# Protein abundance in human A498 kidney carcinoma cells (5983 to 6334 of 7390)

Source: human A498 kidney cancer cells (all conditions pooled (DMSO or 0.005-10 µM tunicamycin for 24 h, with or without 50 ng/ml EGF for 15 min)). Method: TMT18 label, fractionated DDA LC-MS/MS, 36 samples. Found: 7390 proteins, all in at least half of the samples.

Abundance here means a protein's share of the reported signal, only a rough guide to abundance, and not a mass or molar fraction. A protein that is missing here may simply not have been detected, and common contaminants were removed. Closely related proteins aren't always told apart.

gene	accession	description	share (ppm)	found in
MRPS21	P82921	Small ribosomal subunit protein bS21m	8.6	36/36
ZBTB8OS	Q8IWT0	Protein archease	8.6	36/36
FRK	P42685	Tyrosine-protein kinase FRK	8.6	36/36
DHX34	Q14147	Probable ATP-dependent RNA helicase DHX34	8.6	36/36
OPA3	Q9H6K4	Optic atrophy 3 protein	8.6	36/36
ATG101	Q9BSB4	Autophagy-related protein 101	8.6	36/36
NISCH	Q9Y2I1	Nischarin	8.6	36/36
KLF16	Q9BXK1	Krueppel-like factor 16	8.6	36/36
COQ5	Q5HYK3	2-methoxy-6-polyprenyl-1,4-benzoquinol methylase, mitochondrial	8.6	36/36
TUT4	Q5TAX3	Terminal uridylyltransferase 4	8.6	36/36
SPRYD4	Q8WW59	SPRY domain-containing protein 4	8.5	36/36
ZFYVE26	Q68DK2	Zinc finger FYVE domain-containing protein 26	8.5	36/36
TPST2	O60704	Protein-tyrosine sulfotransferase 2	8.5	36/36
GPRC5C	Q9NQ84	G-protein coupled receptor family C group 5 member C	8.5	36/36
FGFR1OP2	Q9NVK5	FGFR1 oncogene partner 2	8.5	36/36
UCKL1	Q9NWZ5	Uridine-cytidine kinase-like 1	8.5	36/36
HOXA11	P31270	Homeobox protein Hox-A11	8.5	36/36
TSPAN6	O43657	Tetraspanin-6	8.5	36/36
NMRK1	Q9NWW6	Nicotinamide riboside kinase 1	8.5	36/36
USP38	Q8NB14	Ubiquitin carboxyl-terminal hydrolase 38	8.5	36/36
CARNMT1	Q8N4J0	Carnosine N-methyltransferase	8.5	36/36
PAXIP1	Q6ZW49	PAX-interacting protein 1	8.5	36/36
BUB1B	O60566	Mitotic checkpoint serine/threonine-protein kinase BUB1 beta	8.5	36/36
IFIT2	P09913	Interferon-induced protein with tetratricopeptide repeats 2	8.5	18/36
LZTR1	Q8N653	Leucine-zipper-like transcriptional regulator 1	8.5	36/36
CDYL	Q9Y232	Chromodomain Y-like protein	8.4	36/36
PRIM1	P49642	DNA primase small subunit	8.4	36/36
BBS2	Q9BXC9	BBSome complex member BBS2	8.4	36/36
GTPBP3	Q969Y2	5-taurinomethyluridine-[tRNA] synthase subunit GTPB3, mitochondrial	8.4	36/36
GLI2	P10070	Zinc finger protein GLI2	8.4	36/36
OFD1	O75665	Centriole and centriolar satellite protein OFD1	8.4	36/36
CEP97	Q8IW35	Centrosomal protein of 97 kDa	8.4	36/36
AFF1	P51825	AF4/FMR2 family member 1	8.4	36/36
KALRN	O60229	Kalirin	8.4	36/36
NUDT18	Q6ZVK8	8-oxo-dGDP phosphatase NUDT18	8.4	36/36
KDELR3	O43731	ER lumen protein-retaining receptor 3	8.4	36/36
FBLL1	A6NHQ2	RNA 2'-O-methyltransferase FBLL1	8.4	36/36
TAMM41	Q96BW9	Phosphatidate cytidylyltransferase, mitochondrial	8.4	36/36
AASS	Q9UDR5	Alpha-aminoadipic semialdehyde synthase, mitochondrial	8.4	36/36
NFKBIE	O00221	NF-kappa-B inhibitor epsilon	8.4	36/36
ZNF451	Q9Y4E5	E3 SUMO-protein ligase ZNF451	8.4	36/36
FGFR4	P22455	Fibroblast growth factor receptor 4	8.3	36/36
ZNF185	O15231	Zinc finger protein 185	8.3	36/36
MARCHF5	Q9NX47	E3 ubiquitin-protein ligase MARCHF5	8.3	36/36
ZFP64	Q9NTW7	Zinc finger protein 64	8.3	36/36
POMGNT1	Q8WZA1	Protein O-linked-mannose beta-1,2-N-acetylglucosaminyltransferase 1	8.3	36/36
B4GALNT1	Q00973	Beta-1,4 N-acetylgalactosaminyltransferase 1	8.3	36/36
WLS	Q5T9L3	Protein wntless homolog	8.3	36/36
ARHGAP26	Q9UNA1	Rho GTPase-activating protein 26	8.3	36/36
FAM89A	Q96GI7	Protein FAM89A	8.3	36/36
TRPC4AP	Q8TEL6	Short transient receptor potential channel 4-associated protein	8.3	36/36
CROCC2	H7BZ55	Ciliary rootlet coiled-coil protein 2	8.3	18/36
POLM	Q9NP87	DNA-directed DNA/RNA polymerase mu	8.3	36/36
FHOD3	Q2V2M9	FH1/FH2 domain-containing protein 3	8.3	36/36
EPHA7	Q15375	Ephrin type-A receptor 7	8.3	36/36
MRGBP	Q9NV56	MRG/MORF4L-binding protein	8.3	36/36
FBXO28	Q9NVF7	F-box only protein 28	8.2	36/36
INTS15	Q96N11	Integrator complex subunit 15	8.2	36/36
TMEM161A	Q9NX61	Transmembrane protein 161A	8.2	36/36
KRCC1	Q9NPI7	Lysine-rich coiled-coil protein 1	8.2	18/36
MLPH	Q9BV36	Melanophilin	8.2	36/36
SLC38A1	Q9H2H9	Sodium-coupled neutral amino acid symporter 1	8.2	36/36
RANGRF	Q9HD47	Ran guanine nucleotide release factor	8.2	36/36
MAPK8	P45983	Mitogen-activated protein kinase 8	8.2	36/36
SYBU	Q9NX95	Syntabulin	8.2	36/36
DYM	Q7RTS9	Dymeclin	8.2	36/36
BBS9	Q3SYG4	Protein PTHB1	8.2	36/36
MAPK1IP1L	Q8NDC0	MAPK-interacting and spindle-stabilizing protein-like	8.2	36/36
RAB33B	Q9H082	Ras-related protein Rab-33B	8.2	36/36
UQCC6	Q69YU5	Ubiquinol-cytochrome c reductase complex assembly factor 6	8.1	36/36
RSL24D1	Q9UHA3	Probable ribosome biogenesis protein RLP24	8.1	36/36
MYO5B	Q9ULV0	Unconventional myosin-Vb	8.1	36/36
CCDC59	Q9P031	Thyroid transcription factor 1-associated protein 26	8.1	36/36
ZKSCAN8	Q15776	Zinc finger protein with KRAB and SCAN domains 8	8.1	18/36
TTC14	Q96N46	Tetratricopeptide repeat protein 14	8.1	36/36
GET1	O00258	Guided entry of tail-anchored proteins factor 1	8.1	36/36
HDAC10	Q969S8	Polyamine deacetylase HDAC10	8.1	36/36
ACTR6	Q9GZN1	Actin-related protein 6	8.1	36/36
PARP16	Q8N5Y8	Protein mono-ADP-ribosyltransferase PARP16	8.1	36/36
MED21	Q13503	Mediator of RNA polymerase II transcription subunit 21	8.1	36/36
CIB1	Q99828	Calcium and integrin-binding protein 1	8.1	36/36
NEURL4	Q96JN8	Neuralized-like protein 4	8.1	36/36
PIGG	Q5H8A4	GPI ethanolamine phosphate transferase 2, catalytic subunit	8.1	36/36
RPP25L	Q8N5L8	Ribonuclease P protein subunit p25-like protein	8	36/36
ABCA12	Q86UK0	Glucosylceramide transporter ABCA12	8	18/36
CEP89	Q96ST8	Centrosomal protein of 89 kDa	8	36/36
SSH1	Q8WYL5	Protein phosphatase Slingshot homolog 1	8	36/36
ZNF276	Q8N554	Zinc finger protein 276	8	18/36
LHFPL2	Q6ZUX7	LHFPL tetraspan subfamily member 2 protein	8	36/36
LRRC8C	Q8TDW0	Volume-regulated anion channel subunit LRRC8C	8	36/36
RBMX2	Q9Y388	RNA-binding motif protein, X-linked 2	8	36/36
CCDC85C	A6NKD9	Coiled-coil domain-containing protein 85C	7.9	36/36
SSBP3	Q9BWW4	Single-stranded DNA-binding protein 3	7.9	36/36
MED28	Q9H204	Mediator of RNA polymerase II transcription subunit 28	7.9	36/36
SH2B1	Q9NRF2	SH2B adapter protein 1	7.9	36/36
AP5Z1	O43299	AP-5 complex subunit zeta-1	7.9	36/36
C1orf174	Q8IYL3	UPF0688 protein C1orf174	7.9	36/36
TMEM237	Q96Q45	Transmembrane protein 237	7.9	36/36
TPRG1L	Q5T0D9	Tumor protein p63-regulated gene 1-like protein	7.9	36/36
FAM20B	O75063	Glycosaminoglycan xylosylkinase	7.9	36/36
LAGE3	Q14657	EKC/KEOPS complex subunit LAGE3	7.9	36/36
WNK4	Q96J92	Serine/threonine-protein kinase WNK4	7.9	36/36
NFAT5	O94916	Nuclear factor of activated T-cells 5	7.9	36/36
CRTC3	Q6UUV7	CREB-regulated transcription coactivator 3	7.9	36/36
BCL2L12	Q9HB09	Bcl-2-like protein 12	7.8	36/36
CCDC28A	Q8IWP9	Coiled-coil domain-containing protein 28A	7.8	36/36
GRK6	P43250	G protein-coupled receptor kinase 6	7.8	36/36
ATXN1L	P0C7T5	Ataxin-1-like	7.8	36/36
TUBGCP5	Q96RT8	Gamma-tubulin complex component 5	7.8	36/36
SLC2A6	Q9UGQ3	Solute carrier family 2, facilitated glucose transporter member 6	7.8	36/36
ZNF532	Q9HCE3	Zinc finger protein 532	7.8	36/36
PEX11A	O75192	Peroxisomal membrane protein 11A	7.8	18/36
MT-ND1	P03886	NADH-ubiquinone oxidoreductase chain 1	7.8	36/36
ABITRAM	Q9NX38	Protein Abitram	7.8	36/36
COMTD1	Q86VU5	Catechol O-methyltransferase domain-containing protein 1	7.8	36/36
PDZK1IP1	Q13113	PDZK1-interacting protein 1	7.8	36/36
MEN1	O00255	Menin	7.8	36/36
MAGI3	Q5TCQ9	Membrane-associated guanylate kinase, WW and PDZ domain-containing protein 3	7.8	36/36
ASB1	Q9Y576	Ankyrin repeat and SOCS box protein 1	7.8	36/36
CHST14	Q8NCH0	Carbohydrate sulfotransferase 14	7.8	36/36
PRKD1	Q15139	Serine/threonine-protein kinase D1	7.8	36/36
CDK14	O94921	Cyclin-dependent kinase 14	7.8	36/36
THSD1	Q9NS62	Thrombospondin type-1 domain-containing protein 1	7.8	36/36
EVI5L	Q96CN4	EVI5-like protein	7.8	36/36
BAK1	Q16611	Bcl-2 homologous antagonist/killer	7.8	36/36
OCC1	Q8TAD7	Overexpressed in colon carcinoma 1 protein	7.8	36/36
GPR180	Q86V85	Integral membrane protein GPR180	7.8	36/36
LIMCH1	Q9UPQ0	LIM and calponin homology domains-containing protein 1	7.8	36/36
BRI3BP	Q8WY22	BRI3-binding protein	7.8	36/36
PEX1	O43933	Peroxisomal ATPase PEX1	7.7	36/36
DGKZ	Q13574	Diacylglycerol kinase zeta	7.7	36/36
ALPK1	Q96QP1	Alpha-protein kinase 1	7.7	36/36
CUEDC2	Q9H467	CUE domain-containing protein 2	7.7	36/36
TOPORS	Q9NS56	E3 ubiquitin-protein ligase Topors	7.7	36/36
POLA2	Q14181	DNA polymerase alpha subunit B	7.7	36/36
PMS1	P54277	PMS1 protein homolog 1	7.7	18/36
DMAC1	Q96GE9	Distal membrane-arm assembly complex protein 1	7.7	36/36
APC	P25054	Adenomatous polyposis coli protein	7.7	36/36
ZNF512B	Q96KM6	Zinc finger protein 512B	7.7	36/36
VSIR	Q9H7M9	V-type immunoglobulin domain-containing suppressor of T-cell activation	7.7	36/36
DVL1/DVL1P1	O14640	Segment polarity protein dishevelled homolog DVL-1	7.7	36/36
RNF121/RNF175	Q9H920	E3 ubiquitin ligase RNF121	7.6	36/36
CPTP	Q5TA50	Ceramide-1-phosphate transfer protein	7.6	36/36
DENND11	A4D1U4	DENN domain-containing protein 11	7.6	36/36
CDCA5	Q96FF9	Sororin	7.6	36/36
HMGN3	Q15651	High mobility group nucleosome-binding domain-containing protein 3	7.6	36/36
LDAF1	Q96B96	Lipid droplet assembly factor 1	7.6	36/36
VEGFA	P15692	Vascular endothelial growth factor A, long form	7.6	36/36
GAS2L1	Q99501	GAS2-like protein 1	7.6	36/36
DDR1	Q08345	Epithelial discoidin domain-containing receptor 1	7.6	36/36
LYNX1	P0DP58	Ly-6/neurotoxin-like protein 1	7.6	36/36
MTMR3	Q13615	Phosphatidylinositol-3,5-bisphosphate 3-phosphatase MTMR3	7.6	36/36
ARID3A	Q99856	AT-rich interactive domain-containing protein 3A	7.6	36/36
IFI30	P13284	Gamma-interferon-inducible lysosomal thiol reductase	7.6	36/36
TLK2	Q86UE8	Serine/threonine-protein kinase tousled-like 2	7.6	36/36
MED7	O43513	Mediator of RNA polymerase II transcription subunit 7	7.6	36/36
DTNBP1	Q96EV8	Dysbindin	7.6	36/36
YIF1A	O95070	Protein YIF1A	7.6	36/36
WWC1	Q8IX03	Protein KIBRA	7.5	36/36
TSPAN31	Q12999	Tetraspanin-31	7.5	36/36
ARHGAP24	Q8N264	Rho GTPase-activating protein 24	7.5	36/36
ZFX/ZFY	P17010	Zinc finger X-chromosomal protein	7.5	36/36
CDCA8	Q53HL2	Borealin	7.5	36/36
IFT81	Q8WYA0	Intraflagellar transport protein 81 homolog	7.5	36/36
TFE3	P19532	Transcription factor E3	7.5	36/36
NFYB	P25208	Nuclear transcription factor Y subunit beta	7.5	36/36
BHLHE40	O14503	Class E basic helix-loop-helix protein 40	7.5	36/36
ZNHIT6	Q9NWK9	Box C/D snoRNA protein 1	7.5	36/36
CGGBP1	Q9UFW8	CGG triplet repeat-binding protein 1	7.5	36/36
IFT20	Q8IY31	Intraflagellar transport protein 20 homolog	7.5	36/36
OMA1	Q96E52	Metalloendopeptidase OMA1, mitochondrial	7.5	36/36
CDK19	Q9BWU1	Cyclin-dependent kinase 19	7.5	36/36
CYP2U1	Q7Z449	Cytochrome P450 2U1	7.5	18/36
PXMP2	Q9NR77	Peroxisomal membrane protein 2	7.5	36/36
TEX2	Q8IWB9	Testis-expressed protein 2	7.5	36/36
USP28	Q96RU2	Ubiquitin carboxyl-terminal hydrolase 28	7.5	36/36
GPC4	O75487	Glypican-4	7.5	36/36
ATPAF2	Q8N5M1	ATP synthase mitochondrial F1 complex assembly factor 2	7.5	36/36
STK17B	O94768	Serine/threonine-protein kinase 17B	7.5	36/36
NOTCH3	Q9UM47	Neurogenic locus notch homolog protein 3	7.5	36/36
SSC5D	A1L4H1	Soluble scavenger receptor cysteine-rich domain-containing protein SSC5D	7.5	36/36
MEAF6	Q9HAF1	Chromatin modification-related protein MEAF6	7.5	36/36
RIC8B	Q9NVN3	Chaperone Ric-8B	7.5	36/36
KIFC1	Q9BW19	Kinesin-like protein KIFC1	7.5	36/36
TBC1D1	Q86TI0	TBC1 domain family member 1	7.4	36/36
EFCAB14	O75071	EF-hand calcium-binding domain-containing protein 14	7.4	36/36
EGLN3	Q9H6Z9	Prolyl hydroxylase EGLN3	7.4	36/36
OSMR	Q99650	Oncostatin-M-specific receptor subunit beta	7.4	36/36
MEGF9	Q9H1U4	Multiple epidermal growth factor-like domains protein 9	7.4	36/36
ZNF800	Q2TB10	Zinc finger protein 800	7.4	36/36
ARNT/ARNT2	P27540	Aryl hydrocarbon receptor nuclear translocator	7.4	18/36
HACD1	B0YJ81	Very-long-chain (3R)-3-hydroxyacyl-CoA dehydratase 1	7.4	36/36
FHIP1B	Q8N612	FHF complex subunit HOOK-interacting protein 1B	7.4	36/36
HPS1	Q92902	BLOC-3 complex member HPS1	7.4	18/36
TFDP1	Q14186	Transcription factor Dp-1	7.4	36/36
GOLGA7	Q7Z5G4	Golgin subfamily A member 7	7.4	36/36
BANP	Q8N9N5	Protein BANP	7.4	36/36
SLC16A10	Q8TF71	Monocarboxylate transporter 10	7.4	36/36
SEC61G	P60059	Protein transport protein Sec61 subunit gamma	7.4	36/36
PPM1H	Q9ULR3	Protein phosphatase 1H	7.4	36/36
SPOCK1	Q08629	Testican-1	7.4	36/36
ABT1	Q9ULW3	Activator of basal transcription 1	7.4	36/36
UBN1	Q9NPG3	Ubinuclein-1	7.4	36/36
VCAM1	P19320	Vascular cell adhesion protein 1	7.3	36/36
TBC1D22B	Q9NU19	TBC1 domain family member 22B	7.3	18/36
SGPP1	Q9BX95	Sphingosine-1-phosphate phosphatase 1	7.3	36/36
JMY	Q8N9B5	Junction-mediating and -regulatory protein	7.3	36/36
ABRAXAS1	Q6UWZ7	BRCA1-A complex subunit Abraxas 1	7.3	36/36
TRAPPC6A	O75865	Trafficking protein particle complex subunit 6A	7.3	36/36
TNIK	Q9UKE5	TRAF2 and NCK-interacting protein kinase	7.3	18/36
RPS6KA4	O75676	Ribosomal protein S6 kinase alpha-4	7.3	18/36
MAGI1	Q96QZ7	Membrane-associated guanylate kinase, WW and PDZ domain-containing protein 1	7.3	36/36
TMEM259	Q4ZIN3	Membralin	7.3	36/36
CCDC32	Q9BV29	Coiled-coil domain-containing protein 32	7.3	36/36
NDEL1	Q9GZM8	Nuclear distribution protein nudE-like 1	7.3	36/36
RASA2	Q15283	Ras GTPase-activating protein 2	7.3	36/36
ZBTB7A	O95365	Zinc finger and BTB domain-containing protein 7A	7.3	36/36
USF1	P22415	Upstream stimulatory factor 1	7.3	36/36
WDR59	Q6PJI9	GATOR2 complex protein WDR59	7.2	36/36
NR2C2/NR2C1	P49116	Nuclear receptor subfamily 2 group C member 2	7.2	36/36
OASL	Q15646	2'-5'-oligoadenylate synthase-like protein	7.2	36/36
KLHL36	Q8N4N3	Kelch-like protein 36	7.2	36/36
ST3GAL1	Q11201	CMP-N-acetylneuraminate-beta-galactosamide-alpha-2,3-sialyltransferase 1	7.2	36/36
BRD9	Q9H8M2	Bromodomain-containing protein 9	7.2	36/36
PLEKHM1	Q9Y4G2	Pleckstrin homology domain-containing family M member 1	7.2	36/36
DSE	Q9UL01	Dermatan-sulfate epimerase	7.2	36/36
ITGB1BP1	O14713	Integrin beta-1-binding protein 1	7.2	36/36
CHST3	Q7LGC8	Carbohydrate sulfotransferase 3	7.2	18/36
SLC30A7	Q8NEW0	Zinc transporter 7	7.2	36/36
GEMIN7	Q9H840	Gem-associated protein 7	7.2	36/36
DECR2	Q9NUI1	Peroxisomal 2,4-dienoyl-CoA reductase [(3E)-enoyl-CoA-producing]	7.2	36/36
GDPGP1	Q6ZNW5	GDP-D-glucose phosphorylase 1	7.1	36/36
KLHL13/KLHL9	Q9P2N7	Kelch-like protein 13	7.1	36/36
TREX1	Q9NSU2	Three-prime repair exonuclease 1	7.1	36/36
ARSB	P15848	Arylsulfatase B	7.1	36/36
KIF12	Q96FN5	Kinesin-like protein KIF12	7.1	18/36
SLC7A1	P30825	High affinity cationic amino acid transporter 1	7.1	36/36
EOGT	Q5NDL2	EGF domain-specific O-linked N-acetylglucosamine transferase	7.1	36/36
AJUBA	Q96IF1	LIM domain-containing protein ajuba	7.1	36/36
ICE2	Q659A1	Little elongation complex subunit 2	7.1	36/36
RIN2	Q8WYP3	Ras and Rab interactor 2	7.1	36/36
SFXN5	Q8TD22	Sideroflexin-5	7.1	36/36
G6PC3	Q9BUM1	Glucose-6-phosphatase 3	7.1	36/36
KAT5	Q92993	Histone acetyltransferase KAT5	7.1	18/36
NPTXR	O95502	Neuronal pentraxin receptor	7.1	36/36
RAD1	O60671	Cell cycle checkpoint protein RAD1	7	36/36
LYRM9	A8MSI8	LYR motif-containing protein 9	7	36/36
BNIP3	Q12983	BCL2/adenovirus E1B 19 kDa protein-interacting protein 3	7	36/36
DOK4	Q8TEW6	Docking protein 4	7	36/36
RWDD4	Q6NW29	RWD domain-containing protein 4	7	36/36
TTC33	Q6PID6	Tetratricopeptide repeat protein 33	7	36/36
ATP8B1	O43520	Phospholipid-transporting ATPase IC	7	36/36
TVP23B/TVP23C	Q9NYZ1	Golgi apparatus membrane protein TVP23 homolog B	7	18/36
SAMD4A	Q9UPU9	Protein Smaug homolog 1	7	36/36
PGK2	P07205	Phosphoglycerate kinase 2	7	18/36
HACD4	Q5VWC8	Very-long-chain (3R)-3-hydroxyacyl-CoA dehydratase 4	7	36/36
DIPK2A	Q8NDZ4	Divergent protein kinase domain 2A	7	36/36
KDM4A	O75164	Lysine-specific demethylase 4A	7	36/36
JUN	P05412	Transcription factor Jun	7	36/36
ZDHHC4	Q9NPG8	Palmitoyltransferase ZDHHC4	6.9	36/36
ZNF526	Q8TF50	Zinc finger protein 526	6.9	36/36
SPTY2D1	Q68D10	Protein SPT2 homolog	6.9	36/36
SLC35A4	L0R6Q1	SLC35A4 upstream open reading frame protein	6.9	36/36
ZCCHC7	Q8N3Z6	Zinc finger CCHC domain-containing protein 7	6.9	36/36
TMEM168	Q9H0V1	Transmembrane protein 168	6.9	36/36
TSEN15	Q8WW01	tRNA-splicing endonuclease subunit Sen15	6.9	36/36
RBSN	Q9H1K0	Rabenosyn-5	6.9	36/36
UTP23	Q9BRU9	rRNA-processing protein UTP23 homolog	6.9	36/36
OTUD5	Q96G74	OTU domain-containing protein 5	6.9	36/36
ROGDI	Q9GZN7	Protein rogdi homolog	6.9	36/36
FADS1	O60427	Acyl-CoA (8-3)-desaturase	6.9	36/36
MZT1	Q08AG7	Mitotic-spindle organizing protein 1	6.9	36/36
FAR2	Q96K12	Fatty acyl-CoA reductase 2	6.9	36/36
RNASEH1	O60930	Ribonuclease H1	6.8	36/36
PXDC1	Q5TGL8	PX domain-containing protein 1	6.8	36/36
HELLS	Q9NRZ9	Lymphoid-specific helicase	6.8	36/36
SMC5	Q8IY18	Structural maintenance of chromosomes protein 5	6.8	36/36
GTSE1	Q9NYZ3	G2 and S phase-expressed protein 1	6.8	36/36
GEN1	Q17RS7	Flap endonuclease GEN homolog 1	6.8	36/36
MEX3D	Q86XN8	RNA-binding protein MEX3D	6.8	36/36
ADCK5	Q3MIX3	Uncharacterized aarF domain-containing protein kinase 5	6.8	36/36
COBL	O75128	Protein cordon-bleu	6.8	36/36
NAB2	Q15742	NGFI-A-binding protein 2	6.8	36/36
ANAPC11	Q9NYG5	Anaphase-promoting complex subunit 11	6.8	36/36
TMEM147	Q9BVK8	BOS complex subunit TMEM147	6.8	36/36
KXD1	Q9BQD3	KxDL motif-containing protein 1	6.8	36/36
EGF	P01133	Pro-epidermal growth factor	6.8	36/36
PRXL2C	Q7RTV5	Peroxiredoxin-like 2C	6.8	36/36
CCNDBP1	O95273	Cyclin-D1-binding protein 1	6.8	36/36
RPL26L1	Q9UNX3	Ribosomal protein uL24-like	6.8	18/36
SKA3	Q8IX90	Spindle and kinetochore-associated protein 3	6.8	36/36
AURKA	O14965	Aurora kinase A	6.8	36/36
CYTH1	Q15438	Cytohesin-1	6.8	36/36
INPP5B	P32019	Type II inositol 1,4,5-trisphosphate 5-phosphatase	6.8	36/36
HSCB	Q8IWL3	Iron-sulfur cluster co-chaperone protein HscB	6.7	36/36
ARL4C	P56559	ADP-ribosylation factor-like protein 4C	6.7	36/36
TRAPPC14	Q8WVR3	Trafficking protein particle complex subunit 14	6.7	36/36
ALS2	Q96Q42	Alsin	6.7	36/36
MRNIP	Q6NTE8	MRN complex-interacting protein	6.7	18/36
MYO19	Q96H55	Unconventional myosin-XIX	6.7	36/36
RNF17	Q9BXT8	RING finger protein 17	6.7	18/36
CLK3	P49761	Dual specificity protein kinase CLK3	6.7	36/36
PCED1B	Q96HM7	PC-esterase domain-containing protein 1B	6.7	36/36
FEM1B	Q9UK73	Protein fem-1 homolog B	6.7	36/36
SBSPON	Q8IVN8	Somatomedin-B and thrombospondin type-1 domain-containing protein	6.7	36/36
NUFIP1	Q9UHK0	FMR1-interacting protein NUFIP1	6.7	36/36
NAA38	Q9BRA0	N-alpha-acetyltransferase 38, NatC auxiliary subunit	6.7	18/36
PHF21B	Q96EK2	PHD finger protein 21B	6.6	18/36
MANBAL	Q9NQG1	Protein MANBAL	6.6	36/36
ZMYM1	Q5SVZ6	Zinc finger MYM-type protein 1	6.6	36/36
DDX55	Q8NHQ9	ATP-dependent RNA helicase DDX55	6.6	36/36
LPCAT4	Q643R3	Lysophospholipid acyltransferase LPCAT4	6.6	36/36
ARHGEF35	A5YM69	Rho guanine nucleotide exchange factor 35	6.6	36/36
CD82	P27701	CD82 antigen	6.6	36/36
CHRAC1	Q9NRG0	Chromatin accessibility complex protein 1	6.6	36/36
TMEM9B	Q9NQ34	Transmembrane protein 9B	6.6	36/36
CERS4	Q9HA82	Ceramide synthase 4	6.6	18/36
FMC1	Q96HJ9	Protein FMC1 homolog	6.6	36/36
NUDT8	Q8WV74	Mitochondrial coenzyme A diphosphatase NUDT8	6.5	36/36
PLK2/PLK3	Q9NYY3	Serine/threonine-protein kinase PLK2	6.5	36/36
CLU	P10909	Clusterin	6.5	36/36
FERRY3	Q9NQ89	Ferry endosomal RAB5 effector complex subunit 3	6.5	36/36
POGK	Q9P215	Pogo transposable element with KRAB domain	6.5	36/36
TRPM4	Q8TD43	Transient receptor potential cation channel subfamily M member 4	6.5	36/36
KLF13	Q9Y2Y9	Krueppel-like factor 13	6.5	36/36
ATXN3	P54252	Ataxin-3	6.5	36/36
HDAC8	Q9BY41	Histone deacetylase 8	6.5	36/36
DMAC2L	Q99766	ATP synthase subunit s, mitochondrial	6.5	36/36
TSPAN4	O14817	Tetraspanin-4	6.5	36/36
SCIN	Q9Y6U3	Scinderin	6.5	36/36
PTCD2	Q8WV60	Pentatricopeptide repeat-containing protein 2, mitochondrial	6.5	36/36
SLC25A17	O43808	Peroxisomal membrane protein PMP34	6.5	36/36
DAB2IP	Q5VWQ8	Disabled homolog 2-interacting protein	6.5	36/36
TDRKH	Q9Y2W6	Tudor and KH domain-containing protein	6.4	36/36
STX10	O60499	Syntaxin-10	6.4	36/36
IFT57	Q9NWB7	Intraflagellar transport protein 57 homolog	6.4	36/36
MEGF6	O75095	Multiple epidermal growth factor-like domains protein 6	6.4	36/36
GPAM	Q9HCL2	Glycerol-3-phosphate acyltransferase 1, mitochondrial	6.4	36/36
ENDOV	Q8N8Q3	Endonuclease V	6.4	36/36
C9orf72	Q96LT7	Guanine nucleotide exchange factor C9orf72	6.4	36/36
WDR73	Q6P4I2	Integrator complex assembly factor WDR73	6.4	36/36
SLC19A3	Q9BZV2	Thiamine transporter 2	6.4	36/36
COL8A1	P27658	Collagen alpha-1(VIII) chain	6.4	36/36
STON1	Q9Y6Q2	Stonin-1	6.4	36/36
KIF20B	Q96Q89	Kinesin-like protein KIF20B	6.4	36/36
PPP1R37	O75864	Protein phosphatase 1 regulatory subunit 37	6.4	36/36
MASTL	Q96GX5	Serine/threonine-protein kinase greatwall	6.4	36/36
HMGA2	P52926	High mobility group protein HMGI-C	6.4	36/36
MAOA	P21397	Amine oxidase [flavin-containing] A	6.3	36/36
SLC9A1	P19634	Sodium/hydrogen exchanger 1	6.3	36/36
CCNT2	O60583	Cyclin-T2	6.3	36/36
ZNF608	Q9ULD9	Zinc finger protein 608	6.3	36/36